## NOS2 (Nitric oxide synthase, inducible), Homo sapiens [P35228]

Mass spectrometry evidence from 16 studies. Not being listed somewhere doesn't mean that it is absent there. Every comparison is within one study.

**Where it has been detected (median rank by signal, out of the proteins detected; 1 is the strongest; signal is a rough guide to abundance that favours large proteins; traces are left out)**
* cartilage chondrocytes; no. 120 of 3100 (1 study)
* nasal epithelium ALI culture; no. 560 of 4300 (1 study)
* nasal epithelium ALI culture (Homo sapiens with Severe acute respiratory syndrome coronavirus 2); no. 700 of 4300 (1 study)
* distal colon; no. 1100 of 1600 (1 study)
* ileum; no. 2200 of 3500 (1 study)
* colon goblet cells; no. 4300 of 6800 (1 study)
* articular chondrocytes; no. 4900 of 7200 (1 study)

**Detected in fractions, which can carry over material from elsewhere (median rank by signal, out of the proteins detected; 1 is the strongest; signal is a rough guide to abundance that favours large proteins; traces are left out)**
* saliva, extracellular vesicles; no. 310 of 1100 (1 study)

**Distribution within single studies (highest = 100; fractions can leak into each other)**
* NALL-1 cells 100, COG-LL-355h cells 88, TALL-104 cells 46, Kasumi-9 cells 36, down to MN-60 cells 11
* stromal vascular fraction 100, white adipose tissue 38

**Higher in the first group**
* term vs second trimester gestation — extracellular vesicles isolated from human amniotic fluid — 2.6x (n=6)
* TNFa-mix vs untreated — human Caco-2 cells — 13000x (n=6)
* Crohn's disease vs healthy control — intestinal biopsies (ileum or colon) from newly diagnosed, treatment-naive patients and healthy controls — 4.7x (n=67)
* apical-out suspension culture vs Matrigel culture, both in differentiation medium for 6 days — human jejunal enteroids derived from adult stem cells — 6.1x (n=4)

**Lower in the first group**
* SARS-CoV-2 infection (72 h) vs mock infection — primary human nasal epithelial cells differentiated at air-liquid interface — 1.3x (n=6)

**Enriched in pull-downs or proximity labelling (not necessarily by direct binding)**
* BioID2-iNOS pull-down vs BioID2 alone — streptavidin pull-downs from human HEK cells expressing myc-BioID2 fusions, grown with 1 mM arginine and 10 µM biotin — quantified only in iNOS (n=3)

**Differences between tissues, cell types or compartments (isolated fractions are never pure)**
* cultured fibroblasts vs cultured keratinocytes — Homo sapiens — quantified only in fibroblasts (n=5)
* whole adipose tissue vs stromal vascular fraction — Homo sapiens — 2.4x lower (n=7)

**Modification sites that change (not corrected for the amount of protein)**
* S81 phosphorylation (P35228): 4 days vs 0 min of differentiation — human pluripotent stem cells differentiating into cerebral organoids — 7.4x higher (n=4)
* S81 phosphorylation (P35228): 8 days vs 0 min of differentiation — human pluripotent stem cells differentiating into cerebral organoids — 3.6x higher (n=4)